Title: Protein content of hypervirulent Klebsiella pneumoniae ST23 strain SGH10 grown as colonies on LB agar (1 to 361 of 2532)

Colonies of the hypervirulent ST23 Klebsiella pneumoniae strain SGH10 were taken straight from LB agar plates grown at 37 °C. Whole-cell protein extracts were digested with trypsin and analysed by label-free shotgun proteomics. Hypervirulent strains of this lineage make a thick capsule and cause severe community-acquired infections.

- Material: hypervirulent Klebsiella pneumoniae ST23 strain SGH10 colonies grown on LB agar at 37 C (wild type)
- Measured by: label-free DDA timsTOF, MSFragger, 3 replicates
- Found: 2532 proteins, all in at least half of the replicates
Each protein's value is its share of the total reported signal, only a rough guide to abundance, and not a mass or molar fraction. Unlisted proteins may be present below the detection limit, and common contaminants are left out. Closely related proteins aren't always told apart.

gene or accession	protein name	share (%)
AUB45802.1	Translation elongation factor Tu	2.4
AUB48738.1	Outer membrane protein A precursor	1.9
AUB46911.1	Outer membrane protein C precursor	1.4
AUB50115.1	Heat shock protein 60 family chaperone GroEL	1.4
AUB50116.1	Heat shock protein 60 family co-chaperone GroES	1.1
AUB47576.1	major outer membrane lipoprotein	0.87
AUB49061.1	Alkyl hydroperoxide reductase protein C	0.8
AUB48476.1	NAD-dependent glyceraldehyde-3-phosphate dehydrogenase	0.8
AUB49922.1	Small heat shock protein	0.77
AUB50268.1	DNA-binding protein HU-alpha	0.76
AUB48883.1	Non-specific DNA-binding protein Dps / Iron-binding ferritin-like antioxidant protein / Ferroxidase	0.71
AUB46383.1	Enolase	0.69
AUB47855.1	Alcohol dehydrogenase	0.58
AUB46235.1	putative fimbrial-like protein	0.55
AUB48979.1	Succinyl-CoA ligase	0.55
AUB47306.1	Cold shock protein CspC	0.55
AUB45801.1	Translation elongation factor G	0.55
AUB48237.1	NAD-specific glutamate dehydrogenase	0.54
AUB48978.1	Succinyl-CoA ligase	0.54
AUB48571.1	Isocitrate dehydrogenase	0.51
AUB46577.1	SSU ribosomal protein S16p	0.49
AUB48781.1	SSU ribosomal protein S1p	0.48
AUB47505.1	DNA-binding protein H-NS	0.48
AUB49645.1	Dihydrolipoamide dehydrogenase of pyruvate dehydrogenase complex	0.48
AUB46162.1	Phosphoglycerate kinase	0.47
AUB50288.1	LSU ribosomal protein L1p (L10Ae)	0.47
AUB50287.1	LSU ribosomal protein L10p (P0)	0.47
AUB50492.1	ATP synthase beta chain	0.46
AUB45811.1	LSU ribosomal protein L2p (L8e)	0.46
AUB48443.1	Osmotically inducible lipoprotein E precursor	0.45
AUB50058.1	SSU ribosomal protein S6p	0.45
AUB48980.1	Dihydrolipoamide succinyltransferase component (E2) of 2-oxoglutarate dehydrogenase complex	0.45
AUB45808.1	LSU ribosomal protein L3p (L3e)	0.44
AUB46163.1	Fructose-bisphosphate aldolase class II	0.44
AUB45814.1	SSU ribosomal protein S3p (S3e)	0.44
AUB49403.1	Alkyl hydroperoxide reductase subunit C-like protein	0.44
AUB46785.1	PTS system, glucose-specific IIA component	0.44
AUB45820.1	LSU ribosomal protein L5p (L11e)	0.44
AUB45806.1	SSU ribosomal protein S10p (S20e)	0.43
AUB46001.1	putative membrane protein YqjD	0.43
AUB45827.1	LSU ribosomal protein L15p (L27Ae)	0.43
AUB46604.1	Pyruvate formate-lyase	0.43
AUB50056.1	LSU ribosomal protein L9p	0.41
AUB49745.1	Chaperone protein DnaK	0.41
AUB45880.1	Malate dehydrogenase	0.41
AUB45823.1	LSU ribosomal protein L6p (L9e)	0.41
AUB50289.1	LSU ribosomal protein L11p (L12e)	0.4
AUB50286.1	LSU ribosomal protein L7/L12 (P1/P2)	0.4
AUB50490.1	ATP synthase alpha chain	0.4
AUB49232.1	putative exported protein	0.38
AUB45831.1	SSU ribosomal protein S4p (S9e)	0.38
AUB46580.1	LSU ribosomal protein L19p	0.37
AUB45800.1	SSU ribosomal protein S7p (S5e)	0.37
AUB45833.1	LSU ribosomal protein L17p	0.37
AUB49575.1	Translation elongation factor Ts	0.36
AUB49357.1	Cell division trigger factor	0.34
AUB46787.1	Phosphotransferase system, phosphocarrier protein HPr	0.34
AUB48961.1	Phosphoglycerate mutase	0.34
AUB45825.1	SSU ribosomal protein S5p (S2e)	0.34
AUB49576.1	SSU ribosomal protein S2p (SAe)	0.33
AUB45815.1	LSU ribosomal protein L16p (L10e)	0.33
AUB50696.1	hypothetical protein SGH10_005397 (plasmid)	0.33
AUB50355.1	Thioredoxin	0.33
AUB47510.1	Oligopeptide ABC transporter, periplasmic oligopeptide-binding protein OppA	0.33
AUB46658.1	Nucleoside diphosphate kinase	0.33
AUB45832.1	DNA-directed RNA polymerase alpha subunit	0.32
AUB45809.1	LSU ribosomal protein L4p (L1e)	0.32
AUB47003.1	Fructose-bisphosphate aldolase class I	0.31
AUB49054.1	Cold shock protein CspE	0.31
AUB45829.1	SSU ribosomal protein S13p (S18e)	0.3
AUB48467.1	acid phosphatase	0.3
AUB47718.1	Superoxide dismutase	0.3
AUB45819.1	LSU ribosomal protein L24p (L26e)	0.3
AUB49028.1	Glutamate Aspartate periplasmic binding protein precursor GltI	0.29
AUB48688.1	Flavoprotein WrbA	0.28
AUB47049.1	Gmd GDP-D-mannose dehydratase	0.28
AUB48124.1	Small heat shock protein	0.28
AUB50120.1	Aspartate ammonia-lyase	0.27
AUB47548.1	Phosphoenolpyruvate synthase	0.27
AUB45895.1	SSU ribosomal protein S9p (S16e)	0.27
AUB47504.1	UTP--glucose-1-phosphate uridylyltransferase	0.27
AUB48788.1	Pyruvate formate-lyase	0.27
AUB46928.1	LSU ribosomal protein L25p	0.27
AUB47054.1	Gnd gluconate-6-phosphate dehydrogenase	0.26
AUB45821.1	SSU ribosomal protein S14p (S29e) SSU ribosomal protein S14p (S29e), zinc-independent	0.26
AUB50225.1	UPF0337 protein yjbJ	0.26
AUB49740.1	SSU ribosomal protein S20p	0.26
AUB45824.1	LSU ribosomal protein L18p (L5e)	0.26
AUB48983.1	Succinate dehydrogenase flavoprotein subunit	0.26
AUB50488.1	ATP synthase F0 sector subunit b	0.25
AUB45799.1	SSU ribosomal protein S12p (S23e)	0.25
AUB50415.1	Manganese superoxide dismutase	0.25
AUB48358.1	Thiol peroxidase, Tpx-type	0.25
AUB46055.1	SSU ribosomal protein S21p	0.25
AUB45816.1	LSU ribosomal protein L29p (L35e)	0.25
AUB48884.1	Glutamine ABC transporter, periplasmic glutamine-binding protein	0.25
AUB45826.1	LSU ribosomal protein L30p (L7e)	0.24
AUB45754.1	Phosphoenolpyruvate carboxykinase	0.24
AUB46160.1	Transketolase	0.24
AUB45894.1	LSU ribosomal protein L13p (L13Ae)	0.24
AUB46502.1	hypothetical protein SGH10_001110	0.24
AUB45546.1	LSU ribosomal protein L28p	0.23
AUB47038.1	GalF UTP--glucose-1-phosphate uridylyltransferase	0.23
AUB50165.1	Acetyl-coenzyme A synthetase	0.23
AUB45813.1	LSU ribosomal protein L22p (L17e)	0.22
AUB49647.1	Pyruvate dehydrogenase E1 component	0.22
AUB45830.1	SSU ribosomal protein S11p (S14e)	0.22
AUB50401.1	LSU ribosomal protein L31p LSU ribosomal protein L31p, zinc-dependent	0.21
AUB46590.1	Ribosome hibernation protein YfiA	0.21
AUB50031.1	Fructose-1,6-bisphosphatase, type I	0.2
AUB45822.1	SSU ribosomal protein S8p (S15Ae)	0.2
AUB48278.1	Universal stress protein F	0.2
AUB47367.1	Phosphoenolpyruvate carboxykinase	0.2
AUB48981.1	2-oxoglutarate dehydrogenase E1 component	0.2
AUB45547.1	LSU ribosomal protein L33p LSU ribosomal protein L33p, zinc-independent	0.2
AUB48880.1	Outer membrane protein X precursor	0.2
AUB50001.1	Endoribonuclease L-PSP	0.19
AUB49059.1	Universal stress protein G	0.19
AUB48630.1	LSU ribosomal protein L32p	0.19
AUB45812.1	SSU ribosomal protein S19p (S15e)	0.19
AUB50284.1	DNA-directed RNA polymerase beta' subunit	0.19
AUB49751.1	Transaldolase	0.19
AUB48982.1	Succinate dehydrogenase iron-sulfur protein	0.19
AUB45818.1	LSU ribosomal protein L14p (L23e)	0.19
AUB45517.1	Triosephosphate isomerase	0.19
AUB49251.1	Peptidyl-prolyl cis-trans isomerase PpiB	0.19
AUB49297.1	Chaperone protein HtpG	0.18
AUB48931.1	Urocanate hydratase	0.18
AUB46630.1	Serine hydroxymethyltransferase	0.18
AUB46480.1	hypothetical protein SGH10_001088	0.17
AUB47989.1	hypothetical protein SGH10_002624	0.17
AUB49640.1	Aconitate hydratase 2	0.17
AUB49567.1	Outer membrane chaperone Skp (OmpH) precursor Outer membrane protein H precursor	0.17
AUB48382.1	Enoyl-[acyl-carrier-protein] reductase	0.17
AUB47467.1	Ribose-phosphate pyrophosphokinase	0.17
AUB50725.1	Tellurium resistance protein TerD (plasmid)	0.17
AUB50057.1	SSU ribosomal protein S18p SSU ribosomal protein S18p, zinc-independent	0.17
AUB45952.1	Polyribonucleotide nucleotidyltransferase	0.17
AUB46786.1	Phosphoenolpyruvate-protein phosphotransferase of PTS system	0.16
AUB45652.1	Uncharacterized protein YhjG	0.16
AUB49573.1	Ribosome recycling factor	0.16
AUB50721.1	Dienelactone hydrolase-related enzyme (plasmid)	0.16
AUB49296.1	Adenylate kinase	0.16
AUB49760.1	Aerobic respiration control protein arcA	0.16
AUB45817.1	SSU ribosomal protein S17p (S11e)	0.16
AUB45667.1	Universal stress protein A	0.16
AUB48763.1	Outer membrane protein F precursor	0.16
AUB49353.1	DNA-binding protein HU-beta	0.15
AUB45794.1	FKBP-type peptidyl-prolyl cis-trans isomerase FkpA precursor	0.15
AUB50104.1	Translation elongation factor P	0.15
AUB47877.1	Osmotically inducible protein C	0.15
AUB49776.1	Purine nucleoside phosphorylase	0.15
AUB50247.1	Glucose-6-phosphate isomerase	0.15
AUB48451.1	Succinylornithine transaminase	0.15
AUB48764.1	Aspartate aminotransferase	0.15
AUB46959.1	D-galactose-binding periplasmic protein MglB	0.15
AUB50489.1	ATP synthase delta chain	0.15
AUB49784.1	Osmotically inducible protein OsmY	0.15
AUB46919.1	Proteinase inhibitor I11, ecotin precursor	0.15
AUB48423.1	Outer membrane protein W precursor	0.15
AUB46343.1	putative lipoprotein	0.15
AUB49362.1	Cytochrome O ubiquinol oxidase subunit II	0.14
AUB48930.1	Histidine ammonia-lyase	0.14
AUB49846.1	Succinate-semialdehyde dehydrogenase	0.14
AUB50285.1	DNA-directed RNA polymerase beta subunit	0.14
AUB50314.1	Uridine phosphorylase	0.14
AUB49646.1	Dihydrolipoamide acetyltransferase component of pyruvate dehydrogenase complex	0.14
AUB46831.1	3-oxoacyl-[acyl-carrier-protein] synthase, KASI	0.14
AUB46166.1	Protein of unknown function DUF541	0.14
AUB49005.1	Phosphoglucomutase	0.13
AUB47507.1	Alcohol dehydrogenase	0.13
AUB46179.1	Glycine dehydrogenase [decarboxylating] (glycine cleavage system P protein)	0.13
AUB46573.1	Heat shock protein GrpE	0.13
AUB47050.1	WcaG GDP-fucose synthetase	0.13
AUB48435.1	Catalase	0.13
AUB46751.1	NADP-dependent malic enzyme	0.13
AUB48968.1	18K peptidoglycan-associated outer membrane lipoprotein, OmpA/MotB precursor	0.13
AUB45783.1	Cyclic AMP receptor protein	0.13
AUB48212.1	Mannose-6-phosphate isomerase	0.13
AUB48977.1	Cytochrome d ubiquinol oxidase subunit I	0.13
AUB49509.1	Aldehyde dehydrogenase B	0.13
AUB49770.1	ABC transporter, ATP-binding protein	0.13
AUB46515.1	Aldehyde dehydrogenase	0.13
AUB45929.1	LSU ribosomal protein L27p	0.13
AUB49389.1	6,7-dimethyl-8-ribityllumazine synthase	0.12
AUB50681.1	Peptide deformylase (plasmid)	0.12
AUB49580.1	UPF0325 protein YaeH	0.12
AUB47313.1	PTS system, mannose-specific IIA component	0.12
AUB46727.1	Uracil phosphoribosyltransferase	0.12
AUB47734.1	Outer membrane lipoprotein pcp precursor	0.12
AUB49516.1	Aminoacyl-histidine dipeptidase (Peptidase D)	0.12
AUB46177.1	Aminomethyltransferase (glycine cleavage system T protein)	0.12
AUB50726.1	Tellurium resistance protein TerD (plasmid)	0.12
AUB46389.1	Sulfite reductase	0.12
AUB46479.1	Carbon storage regulator	0.12
AUB48524.1	Protein YciF	0.12
AUB45947.1	Translation initiation factor 2	0.12
AUB50730.1	Tellurium resistance protein TerD (plasmid)	0.12
AUB49668.1	Cell division protein FtsZ	0.12
AUB49777.1	Phosphopentomutase	0.12
AUB48211.1	Fumarate hydratase class I, aerobic	0.12
AUB48804.1	Translation initiation factor 1	0.11
AUB49579.1	2,3,4,5-tetrahydropyridine-2,6-dicarboxylate N-succinyltransferase	0.11
AUB47529.1	Translation initiation factor 3	0.11
AUB49125.1	Inhibitor of vertebrate lysozyme precursor	0.11
AUB49619.1	C4-type zinc finger protein, DksA/TraR family	0.11
AUB47327.1	Septum site-determining protein MinD	0.11
AUB47339.1	D-amino acid dehydrogenase small subunit	0.11
AUB47577.1	Pyruvate kinase	0.11
AUB45896.1	Stringent starvation protein A	0.11
AUB45624.1	Dipeptide-binding ABC transporter, periplasmic substrate-binding component	0.11
AUB48394.1	Aconitate hydratase	0.11
AUB50493.1	ATP synthase epsilon chain	0.11
AUB50473.1	Ribose ABC transport system, periplasmic ribose-binding protein RbsB	0.11
AUB49779.1	Deoxyribose-phosphate aldolase	0.11
AUB49308.1	Membrane fusion protein of RND family multidrug efflux pump	0.11
AUB48969.1	tolB protein precursor	0.11
AUB47057.1	Ugd UDP-glucose 6-dehydrogenase	0.1
AUB47041.1	Polysaccharide export lipoprotein Wza	0.1
AUB45858.1	Biotin carboxylase of acetyl-CoA carboxylase	0.1
AUB50728.1	Tellurite resistance protein TerB (plasmid)	0.1
AUB45892.1	Putative cytochrome d ubiquinol oxidase subunit III	0.1
AUB49582.1	HtrA protease/chaperone protein	0.098
AUB46736.1	4-hydroxy-tetrahydrodipicolinate synthase	0.098
AUB46082.1	Type I secretion outer membrane protein, TolC precursor	0.097
AUB45767.1	DamX, an inner membrane protein involved in bile resistance	0.097
AUB49377.1		0.097
AUB48480.1	Serine protein kinase (prkA protein), P-loop containing	0.096
AUB45946.1	Transcription termination protein NusA	0.095
AUB50491.1	ATP synthase gamma chain	0.095
AUB46734.1	Thiol peroxidase, Bcp-type	0.095
AUB50234.1	Maltoporin (maltose/maltodextrin high-affinity receptor, phage lambda receptor protein)	0.095
AUB50406.1	ATP-dependent hsl protease ATP-binding subunit HslU	0.094
AUB49339.1	Glycoprotein-polysaccharide metabolism	0.094
AUB48627.1	Malonyl CoA-acyl carrier protein transacylase	0.093
AUB48235.1	Succinylornithine transaminase	0.093
AUB48306.1	putative oxidoreductase YjgI	0.093
AUB50354.1	Transcription termination factor Rho	0.092
AUB47056.1	ManB phosphomannomutase	0.092
AUB48795.1	Seryl-tRNA synthetase	0.092
AUB48523.1	Protein YciE	0.091
AUB48762.1	Asparaginyl-tRNA synthetase	0.091
AUB45563.1	2-amino-3-ketobutyrate coenzyme A ligase	0.091
AUB47043.1	Tyrosine-protein kinase Wzc	0.09
AUB46594.1	ClpB protein	0.09
AUB49398.1	Preprotein translocase subunit YajC	0.089
AUB45933.1	Transcription elongation factor GreA	0.089
AUB48741.1	3-hydroxyacyl-[acyl-carrier-protein] dehydratase, FabA form	0.088
AUB46750.1	Transaldolase	0.088
AUB46859.1	Acetate kinase	0.088
AUB49393.1	Nucleoside-specific channel-forming protein Tsx precursor	0.087
AUB46476.1	RecA protein	0.087
AUB46197.1	Lysyl-tRNA synthetase (class II)	0.087
AUB49356.1	ATP-dependent Clp protease proteolytic subunit	0.087
AUB50409.1	6-phosphofructokinase	0.086
AUB45963.1	General stress protein 18	0.086
AUB46478.1	Alanyl-tRNA synthetase	0.086
AUB47534.1	Integration host factor alpha subunit	0.086
AUB47273.1	Pyruvate kinase	0.086
AUB47086.1	UPF0265 protein YeeX	0.085
AUB46788.1	Cysteine synthase	0.084
AUB46154.1	S-adenosylmethionine synthetase	0.083
AUB49363.1	Cytochrome O ubiquinol oxidase subunit I	0.083
AUB45511.1	Glycerol kinase	0.083
AUB46088.1	hypothetical protein SGH10_000688	0.082
AUB50054.1	FKBP-type peptidyl-prolyl cis-trans isomerase FklB	0.082
AUB46168.1	Ribose 5-phosphate isomerase A	0.082
AUB48634.1	Ribonuclease E	0.081
AUB48800.1	Thioredoxin reductase	0.081
AUB45564.1	L-threonine 3-dehydrogenase	0.081
AUB47040.1	Wzi protein for surface assembly of capsule	0.081
AUB46382.1	CTP synthase	0.081
AUB50290.1	Transcription antitermination protein NusG	0.08
AUB46796.1	Glutamyl-tRNA synthetase	0.08
AUB48825.1	Arginine ABC transporter, periplasmic arginine-binding protein ArtI	0.079
AUB48676.1	Transcriptional repressor of PutA and PutP / Proline dehydrogenase	0.079
AUB48780.1	Integration host factor beta subunit	0.079
AUB46873.1	NADH-ubiquinone oxidoreductase chain G	0.078
AUB47475.1	2-Keto-3-deoxy-D-manno-octulosonate-8-phosphate synthase	0.078
AUB50373.1	Protein yifE	0.077
AUB48624.1	3-oxoacyl-[acyl-carrier-protein] synthase, KASII	0.077
AUB48823.1	putative lipoprotein	0.077
AUB49574.1	Uridine monophosphate kinase	0.076
AUB49510.1	Gamma-aminobutyrate:alpha-ketoglutarate aminotransferase	0.076
AUB46077.1	3,4-dihydroxy-2-butanone 4-phosphate synthase	0.075
AUB46846.1	Histidine ABC transporter, histidine-binding periplasmic protein precursor HisJ	0.075
AUB46100.1	Methylglyoxal reductase, acetol producing	0.075
AUB50497.1	Glucosamine--fructose-6-phosphate aminotransferase [isomerizing]	0.075
AUB50453.1	GTP-binding protein TypA/BipA	0.074
AUB50380.1	Soluble pyridine nucleotide transhydrogenase	0.074
AUB45562.1	ADP-L-glycero-D-manno-heptose-6-epimerase	0.074
AUB50114.1	putative membrane protein yjeI	0.073
AUB48479.1	MltA-interacting protein MipA	0.073
AUB48670.1	Ferrous iron transport periplasmic protein EfeO	0.073
AUB46872.1	NADH-ubiquinone oxidoreductase chain F	0.073
AUB49565.1	3-hydroxyacyl-[acyl-carrier-protein] dehydratase, FabZ form	0.072
AUB46024.1	Autoinducer 2 (AI-2) aldolase LsrF	0.071
AUB45810.1	LSU ribosomal protein L23p (L23Ae)	0.071
AUB49560.1	Acetyl-coenzyme A carboxyl transferase alpha chain	0.071
AUB50299.1	Xaa-Pro dipeptidase PepQ	0.071
AUB50257.1	Isocitrate lyase	0.071
AUB45936.1	Cell division protein FtsH	0.07
AUB47866.1	Oxidoreductase	0.07
AUB45859.1	Biotin carboxyl carrier protein of acetyl-CoA carboxylase	0.07
AUB48213.1	Putative GTP-binding protein YdgA	0.07
AUB50517.1	LSU ribosomal protein L34p	0.07
AUB48976.1	Cytochrome d ubiquinol oxidase subunit II	0.07
AUB50096.1	Succinate dehydrogenase flavoprotein subunit	0.069
AUB50037.1	Inorganic pyrophosphatase	0.069
AUB50281.1	PTS system, cellobiose-specific IIB component	0.069
AUB47699.1	Carbonic anhydrase	0.069
AUB45690.1	DcrB protein precursor	0.069
AUB48609.1	Aerobactin siderophore receptor IutA	0.069
AUB46858.1	Phosphate acetyltransferase	0.069
AUB50509.1	hypothetical protein SGH10_005210	0.069
AUB49980.1	Myo-inositol 2-dehydrogenase 1	0.068
AUB49354.1	ATP-dependent protease La	0.068
AUB46366.1	L-serine dehydratase, beta subunit	0.067
AUB47262.1	Aspartyl-tRNA synthetase	0.067
AUB46845.1	Lysine-arginine-ornithine-binding periplasmic protein precursor	0.067
AUB45601.1	Glycyl-tRNA synthetase beta chain	0.067
AUB48626.1	3-oxoacyl-[acyl-carrier protein] reductase	0.066
AUB49991.1	Cytosol aminopeptidase PepA	0.065
AUB46275.1	putative lipoprotein ygdR precursor	0.065
AUB46905.1	Ribonucleotide reductase of class Ia (aerobic), alpha subunit	0.065
AUB47055.1	ManC mannose-1-phosphate guanylyltransferase/mannose-6-phosphate isomerase	0.065
AUB45950.1	SSU ribosomal protein S15p (S13e)	0.065
AUB50080.1	HflK protein	0.065
AUB46484.1	S-ribosylhomocysteine lyase	0.064
AUB45571.1	Protein export cytoplasm chaperone protein SecB	0.064
AUB47278.1	4-hydroxy-2-oxoglutarate aldolase	0.064
AUB50079.1	HflC protein	0.064
AUB50076.1	Adenylosuccinate synthetase	0.063
AUB47531.1	LSU ribosomal protein L20p	0.062
AUB49993.1	Valyl-tRNA synthetase	0.062
AUB49568.1	Outer membrane protein assembly factor YaeT precursor	0.062
AUB49352.1	Peptidyl-prolyl cis-trans isomerase PpiD	0.062
AUB45777.1	Peptidyl-prolyl cis-trans isomerase PpiA precursor	0.062
AUB50464.1	Periplasmic thiol:disulfide interchange protein DsbA	0.062
AUB47340.1	Alanine racemase	0.062
AUB47148.1	Irp1 yersiniabactin biosynthetic protein	0.061
AUB45865.1	Rod shape-determining protein MreB	0.061
AUB47525.1	6-phosphofructokinase class II	0.06
AUB46671.1	unnamed protein product SGH10_001283	0.06
AUB48755.1	Membrane alanine aminopeptidase N	0.06
AUB46076.1	hypothetical protein SGH10_000676	0.06
AUB46749.1	Transketolase	0.06
AUB49507.1	Carbon starvation induced protein CsiD	0.06
AUB45944.1	Argininosuccinate synthase	0.06
AUB46870.1	NADH-ubiquinone oxidoreductase chain C	0.059
AUB47528.1	Threonyl-tRNA synthetase	0.059
AUB50455.1	Glutamine synthetase type I	0.059
AUB47723.1	Lactoylglutathione lyase	0.058
AUB46053.1	RNA polymerase sigma factor RpoD	0.057
AUB46655.1	Thiosulfate sulfurtransferase, rhodanese	0.057
AUB47912.1	Diaminobutyrate--2-oxoglutarate aminotransferase	0.057
AUB46663.1	Histidyl-tRNA synthetase	0.057
AUB48131.1	3-hydroxypropionate dehydrogenase	0.057
AUB46670.1	Inosine-5'-monophosphate dehydrogenase	0.057
AUB48731.1	Succinyl-CoA synthetase, alpha subunit-related enzyme	0.057
AUB45906.1	Sigma cross-reacting protein 27A	0.057

Translation elongation factor Tu, the chaperonin GroEL/GroES and the major outer membrane proteins OmpA and OmpC lead the list, as expected for a Gram-negative bacterium. Glycolytic and TCA-cycle enzymes, ribosomal proteins and nucleoid-associated proteins such as HU and H-NS also rank high. Dps and alkyl hydroperoxide reductase are near the top, consistent with cells from plate colonies that are at least partly stationary.